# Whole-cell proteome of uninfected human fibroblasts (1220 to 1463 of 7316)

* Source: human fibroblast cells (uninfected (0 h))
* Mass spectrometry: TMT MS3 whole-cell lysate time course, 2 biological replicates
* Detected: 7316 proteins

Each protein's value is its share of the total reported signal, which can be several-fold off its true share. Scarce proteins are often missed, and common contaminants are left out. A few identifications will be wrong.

1220. FAM50A – Protein FAM50A	0.02%
1221. PEAK1 – Inactive tyrosine-protein kinase PEAK1	0.02%
1222. AGPS – Alkyldihydroxyacetonephosphate synthase, peroxisomal	0.02%
1223. AKAP11 – A-kinase anchor protein 11	0.02%
1224. GNAI2 – Guanine nucleotide-binding protein G(i) subunit alpha-2	0.02%
1225. CDC27 – Cell division cycle protein 27 homolog	0.02%
1226. MYO10 – Unconventional myosin-X	0.02%
1227. DLST – Dihydrolipoyllysine-residue succinyltransferase component of 2-oxoglutarate dehydrogenase complex, mitochondrial	0.02%
1228. MMP14 – Matrix metalloproteinase-14	0.02%
1229. YBX3 – Y-box-binding protein 3	0.02%
1230. EFL1 – Elongation factor-like GTPase 1	0.02%
1231. CPSF1 – Cleavage and polyadenylation specificity factor subunit 1	0.02%
1232. EPHA2 – Ephrin type-A receptor 2	0.02%
1233. GAPVD1 – GTPase-activating protein and VPS9 domain-containing protein 1	0.02%
1234. SRP9 – Signal recognition particle 9 kDa protein	0.02%
1235. ACAA2 – 3-ketoacyl-CoA thiolase, mitochondrial	0.02%
1236. ATP5PO – ATP synthase peripheral stalk subunit OSCP, mitochondrial	0.02%
1237. MICAL1 – [F-actin]-monooxygenase MICAL1	0.02%
1238. TMEM43 – Transmembrane protein 43	0.02%
1239. RPLP2 – Large ribosomal subunit protein P2	0.02%
1240. DNMBP – Dynamin-binding protein	0.02%
1241. GSS – Glutathione synthetase	0.02%
1242. ETFA – Electron transfer flavoprotein subunit alpha, mitochondrial	0.02%
1243. ERP44 – Endoplasmic reticulum resident protein 44	0.02%
1244. ANKHD1 – Ankyrin repeat and KH domain-containing protein 1	0.02%
1245. TRIM25 – E3 ubiquitin/ISG15 ligase TRIM25	0.02%
1246. ME1 – NADP-dependent malic enzyme	0.02%
1247. ATP6V1E1 – V-type proton ATPase subunit E 1	0.02%
1248. TDRD7 – Tudor domain-containing protein 7	0.02%
1249. CHD3 – Chromodomain-helicase-DNA-binding protein 3	0.02%
1250. RNH1 – Ribonuclease inhibitor	0.02%
1251. SH3BP4 – SH3 domain-binding protein 4	0.02%
1252. SF1 – Splicing factor 1	0.02%
1253. RTF1 – RNA polymerase-associated protein RTF1 homolog	0.02%
1254. FUS – RNA-binding protein FUS	0.02%
1255. DLG5 – Disks large homolog 5	0.02%
1256. RPS17 – Small ribosomal subunit protein eS17	0.02%
1257. UFD1 – Ubiquitin recognition factor in ER-associated degradation protein 1	0.02%
1258. ADSS2 – Adenylosuccinate synthetase isozyme 2	0.02%
1259. PGK2 – Phosphoglycerate kinase 2	0.02%
1260. ARHGEF10 – Rho guanine nucleotide exchange factor 10	0.02%
1261. FKBP7 – Peptidyl-prolyl cis-trans isomerase FKBP7	0.02%
1262. VPS35L – VPS35 endosomal protein-sorting factor-like	0.02%
1263. PHB2 – Prohibitin-2	0.02%
1264. ZC3H18 – Zinc finger CCCH domain-containing protein 18	0.02%
1265. NUTF2 – Nuclear transport factor 2	0.02%
1266. SRI – Sorcin	0.02%
1267. CYFIP1 – Cytoplasmic FMR1-interacting protein 1	0.02%
1268. HDGFL2 – Hepatoma-derived growth factor-related protein 2	0.02%
1269. AGK – Acylglycerol kinase, mitochondrial	0.02%
1270. SPART – Spartin	0.02%
1271. BAG2 – BAG family molecular chaperone regulator 2	0.02%
1272. EIF4E – Eukaryotic translation initiation factor 4E	0.02%
1273. CAT – Catalase	0.02%
1274. ECE1 – Endothelin-converting enzyme 1	0.02%
1275. NEK9 – Serine/threonine-protein kinase Nek9	0.02%
1276. CPNE3 – Copine-3	0.02%
1277. TPX2 – Targeting protein for Xklp2	0.02%
1278. DECR1 – 2,4-dienoyl-CoA reductase [(3E)-enoyl-CoA-producing], mitochondrial	0.02%
1279. NAMPT – Nicotinamide phosphoribosyltransferase	0.02%
1280. WDR11 – WD repeat-containing protein 11	0.02%
1281. RPS21 – Small ribosomal subunit protein eS21	0.02%
1282. DNAJA2 – DnaJ homolog subfamily A member 2	0.02%
1283. BANF1 – Barrier-to-autointegration factor	0.019%
1284. SNX12 – Sorting nexin-12	0.019%
1285. IGFBP7 – Insulin-like growth factor-binding protein 7	0.019%
1286. FTSJ3 – pre-rRNA 2'-O-ribose RNA methyltransferase FTSJ3	0.019%
1287. RIPOR1 – Rho family-interacting cell polarization regulator 1	0.019%
1288. ATP6V1B2 – V-type proton ATPase subunit B, brain isoform	0.019%
1289. HSDL2 – Hydroxysteroid dehydrogenase-like protein 2	0.019%
1290. ATRX – Transcriptional regulator ATRX	0.019%
1291. SP100 – Nuclear autoantigen Sp-100	0.019%
1292. MAP7D1 – MAP7 domain-containing protein 1	0.019%
1293. DICER1 – Endoribonuclease Dicer	0.019%
1294. PSMB1 – Proteasome subunit beta type-1	0.019%
1295. SF3A3 – Splicing factor 3A subunit 3	0.019%
1296. SOD1 – Superoxide dismutase [Cu-Zn]	0.019%
1297. GRPEL1 – GrpE protein homolog 1, mitochondrial	0.019%
1298. PDIA5 – Protein disulfide-isomerase A5	0.019%
1299. WASF2 – Actin-binding protein WASF2	0.019%
1300. PFAS – Phosphoribosylformylglycinamidine synthase	0.019%
1301. KIF13A – Kinesin-like protein KIF13A	0.019%
1302. SNRPA – U1 small nuclear ribonucleoprotein A	0.019%
1303. TOR1AIP1 – Torsin-1A-interacting protein 1	0.019%
1304. SPTLC1 – Serine palmitoyltransferase 1	0.019%
1305. FEN1 – Flap endonuclease 1	0.019%
1306. RAB5C – Ras-related protein Rab-5C	0.019%
1307. FAM114A2 – Protein FAM114A2	0.019%
1308. SCYL1 – N-terminal kinase-like protein	0.019%
1309. BPNT1 – 3'(2'),5'-bisphosphate nucleotidase 1	0.019%
1310. STAT2 – Signal transducer and activator of transcription 2	0.019%
1311. MAN2B1 – Lysosomal alpha-mannosidase	0.019%
1312. TSNAX – Translin-associated protein X	0.019%
1313. PHIP – PH-interacting protein	0.019%
1314. NUDT5 – ADP-sugar pyrophosphatase	0.019%
1315. TBC1D9B – TBC1 domain family member 9B	0.019%
1316. PPP1R9B – Neurabin-2	0.019%
1317. EXOC5 – Exocyst complex component 5	0.019%
1318. EIF3M – Eukaryotic translation initiation factor 3 subunit M	0.019%
1319. ABCC1 – Multidrug resistance-associated protein 1	0.019%
1320. KDM1A – Lysine-specific histone demethylase 1A	0.019%
1321. PSME3 – Proteasome activator complex subunit 3	0.019%
1322. PPME1 – Protein phosphatase methylesterase 1	0.019%
1323. SPEN – Msx2-interacting protein	0.019%
1324. HSPBP1 – Hsp70-binding protein 1	0.019%
1325. RBM6 – RNA-binding protein 6	0.019%
1326. DAP – Death-associated protein 1	0.019%
1327. NF1 – Neurofibromin	0.019%
1328. PEBP1 – Phosphatidylethanolamine-binding protein 1	0.019%
1329. NANS – N-acetylneuraminate-9-phosphate synthase	0.019%
1330. OSBP – Oxysterol-binding protein 1	0.019%
1331. RBBP7 – Histone-binding protein RBBP7	0.019%
1332. UBE2L3 – Ubiquitin-conjugating enzyme E2 L3	0.019%
1333. YAP1 – Transcriptional coactivator YAP1	0.019%
1334. CAB39 – Calcium-binding protein 39	0.019%
1335. RNF40 – E3 ubiquitin-protein ligase BRE1B	0.019%
1336. EIF3F – Eukaryotic translation initiation factor 3 subunit F	0.019%
1337. SEC16A – Protein transport protein Sec16A	0.019%
1338. MDN1 – Midasin	0.019%
1339. AP2A2 – AP-2 complex subunit alpha-2	0.019%
1340. RPL15 – Large ribosomal subunit protein eL15	0.019%
1341. SH3BGRL – Adapter SH3BGRL	0.019%
1342. RPS14 – Small ribosomal subunit protein uS11	0.019%
1343. EXOC7 – Exocyst complex component 7	0.019%
1344. PRMT1 – Protein arginine N-methyltransferase 1	0.019%
1345. ATP5PD – ATP synthase peripheral stalk subunit d, mitochondrial	0.019%
1346. ELP1 – Elongator complex protein 1	0.019%
1347. TBC1D5 – TBC1 domain family member 5	0.019%
1348. METAP2 – Methionine aminopeptidase 2	0.019%
1349. IPO9 – Importin-9	0.019%
1350. TBL3 – Transducin beta-like protein 3	0.019%
1351. UQCRC2 – Cytochrome b-c1 complex subunit 2, mitochondrial	0.019%
1352. POR – NADPH--cytochrome P450 reductase	0.019%
1353. YTHDF3 – YTH domain-containing family protein 3	0.019%
1354. AK2 – Adenylate kinase 2, mitochondrial	0.019%
1355. CHORDC1 – Cysteine and histidine-rich domain-containing protein 1	0.019%
1356. RANBP1 – Ran-specific GTPase-activating protein	0.019%
1357. P3H3 – Prolyl 3-hydroxylase 3	0.019%
1358. KIF1C – Kinesin-like protein KIF1C	0.019%
1359. PSMD5 – 26S proteasome non-ATPase regulatory subunit 5	0.019%
1360. FAF2 – FAS-associated factor 2	0.019%
1361. PPP2R2A – Serine/threonine-protein phosphatase 2A 55 kDa regulatory subunit B alpha isoform	0.019%
1362. VWA8 – von Willebrand factor A domain-containing protein 8	0.019%
1363. CCDC22 – Coiled-coil domain-containing protein 22	0.019%
1364. ARHGEF40 – Rho guanine nucleotide exchange factor 40	0.019%
1365. ARHGAP29 – Rho GTPase-activating protein 29	0.019%
1366. TGFBI – Transforming growth factor-beta-induced protein ig-h3	0.019%
1367. SRPRB – Signal recognition particle receptor subunit beta	0.019%
1368. TNS2 – Tensin-2	0.019%
1369. ADD3 – Gamma-adducin	0.019%
1370. MACROH2A1 – Core histone macro-H2A.1	0.019%
1371. TMTC3 – Protein O-mannosyl-transferase TMTC3	0.019%
1372. GPKOW – G-patch domain and KOW motifs-containing protein	0.019%
1373. PPM1G – Protein phosphatase 1G	0.019%
1374. CIP2A – Protein CIP2A	0.019%
1375. CUL4A – Cullin-4A	0.019%
1376. HMMR – Hyaluronan mediated motility receptor	0.019%
1377. RAB11FIP5 – Rab11 family-interacting protein 5	0.019%
1378. MT2A – Metallothionein-2	0.019%
1379. ECHS1 – Enoyl-CoA hydratase, mitochondrial	0.019%
1380. RPS25 – Small ribosomal subunit protein eS25	0.019%
1381. U2SURP – U2 snRNP-associated SURP motif-containing protein	0.018%
1382. DIS3L2 – DIS3-like exonuclease 2	0.018%
1383. STXBP3 – Syntaxin-binding protein 3	0.018%
1384. SRSF4 – Serine/arginine-rich splicing factor 4	0.018%
1385. CBX5 – Chromobox protein homolog 5	0.018%
1386. RPL31 – Large ribosomal subunit protein eL31	0.018%
1387. S100A10 – Protein S100-A10	0.018%
1388. GTF3C1 – General transcription factor 3C polypeptide 1	0.018%
1389. SEPTIN8 – Septin-8	0.018%
1390. PCYOX1 – Prenylcysteine oxidase 1	0.018%
1391. NAPA – Alpha-soluble NSF attachment protein	0.018%
1392. ADAM9 – Disintegrin and metalloproteinase domain-containing protein 9	0.018%
1393. OSBPL8 – Oxysterol-binding protein-related protein 8	0.018%
1394. RASA1 – Ras GTPase-activating protein 1	0.018%
1395. EIF3J – Eukaryotic translation initiation factor 3 subunit J	0.018%
1396. MRTO4 – mRNA turnover protein 4 homolog	0.018%
1397. EIF2AK4 – eIF-2-alpha kinase GCN2	0.018%
1398. COPG2 – Coatomer subunit gamma-2	0.018%
1399. KPNA2 – Importin subunit alpha-1	0.018%
1400. GOT1 – Aspartate aminotransferase, cytoplasmic	0.018%
1401. PDLIM4 – PDZ and LIM domain protein 4	0.018%
1402. TRIP4 – Activating signal cointegrator 1	0.018%
1403. PSMD6 – 26S proteasome non-ATPase regulatory subunit 6	0.018%
1404. GNS – N-acetylglucosamine-6-sulfatase	0.018%
1405. TFG – Protein TFG	0.018%
1406. H6PD – GDH/6PGL endoplasmic bifunctional protein	0.018%
1407. DYNLL1 – Dynein light chain 1, cytoplasmic	0.018%
1408. MTREX – Exosome RNA helicase MTR4	0.018%
1409. EML4 – Echinoderm microtubule-associated protein-like 4	0.018%
1410. MPI – Mannose-6-phosphate isomerase	0.018%
1411. RPL37A – Large ribosomal subunit protein eL43	0.018%
1412. AQR – RNA helicase aquarius	0.018%
1413. NOP56 – Nucleolar protein 56	0.018%
1414. CUL1 – Cullin-1	0.018%
1415. RPL28 – Large ribosomal subunit protein eL28	0.018%
1416. PRKAA1 – 5'-AMP-activated protein kinase catalytic subunit alpha-1	0.018%
1417. ITPR3 – Inositol 1,4,5-trisphosphate-gated calcium channel ITPR3	0.018%
1418. SASH1 – SAM and SH3 domain-containing protein 1	0.018%
1419. PDHA1 – Pyruvate dehydrogenase E1 component subunit alpha, somatic form, mitochondrial	0.018%
1420. ARL8B – ADP-ribosylation factor-like protein 8B	0.018%
1421. PDS5A – Sister chromatid cohesion protein PDS5 homolog A	0.018%
1422. ICAM1 – Intercellular adhesion molecule 1	0.018%
1423. CSRP2 – Cysteine and glycine-rich protein 2	0.018%
1424. DHX38 – Pre-mRNA-splicing factor ATP-dependent RNA helicase PRP16	0.018%
1425. COPE – Coatomer subunit epsilon	0.018%
1426. ATP6V1H – V-type proton ATPase subunit H	0.018%
1427. ATAD2 – ATPase family AAA domain-containing protein 2	0.018%
1428. ANO10 – Anoctamin-10	0.018%
1429. APEX1 – DNA repair nuclease/redox regulator APEX1	0.018%
1430. GLO1 – Lactoylglutathione lyase	0.018%
1431. TRRAP – Transformation/transcription domain-associated protein	0.018%
1432. PPP1R21 – Protein phosphatase 1 regulatory subunit 21	0.018%
1433. PES1 – Pescadillo homolog	0.018%
1434. NCOR1 – Nuclear receptor corepressor 1	0.018%
1435. AKAP8 – A-kinase anchor protein 8	0.018%
1436. ARHGAP1 – Rho GTPase-activating protein 1	0.018%
1437. NDC80 – Kinetochore protein NDC80 homolog	0.018%
1438. PPID – Peptidyl-prolyl cis-trans isomerase D	0.018%
1439. SACM1L – Phosphatidylinositol-3-phosphatase SAC1	0.018%
1440. API5 – Apoptosis inhibitor 5	0.018%
1441. EIF2B3 – Translation initiation factor eIF2B subunit gamma	0.018%
1442. CCDC124 – Coiled-coil domain-containing protein 124	0.018%
1443. HNRNPH2 – Heterogeneous nuclear ribonucleoprotein H2	0.018%
1444. ZNFX1 – NFX1-type zinc finger-containing protein 1	0.018%
1445. RICTOR – Rapamycin-insensitive companion of mTOR	0.018%
1446. TRIM32 – E3 ubiquitin-protein ligase TRIM32	0.018%
1447. SH3RF1 – E3 ubiquitin-protein ligase SH3RF1	0.018%
1448. ERLIN2 – Erlin-2	0.018%
1449. BMS1 – Ribosome biogenesis protein BMS1 homolog	0.018%
1450. GRN – Progranulin	0.018%
1451. RBM26 – RNA-binding protein 26	0.018%
1452. SUGT1 – Protein SGT1 homolog	0.018%
1453. ARF4 – ADP-ribosylation factor 4	0.018%
1454. ADNP – Activity-dependent neuroprotector homeobox protein	0.018%
1455. ZRANB2 – Zinc finger Ran-binding domain-containing protein 2	0.018%
1456. GNL3 – Guanine nucleotide-binding protein-like 3	0.018%
1457. SNW1 – SNW domain-containing protein 1	0.018%
1458. SLFN5 – Schlafen family member 5	0.018%
1459. EXOC2 – Exocyst complex component 2	0.018%
1460. XPOT – Exportin-T	0.018%
1461. ARMCX3 – Armadillo repeat-containing X-linked protein 3	0.018%
1462. ESD – S-formylglutathione hydrolase	0.018%
1463. PIK3C2A – Phosphatidylinositol 4-phosphate 3-kinase C2 domain-containing subunit alpha	0.018%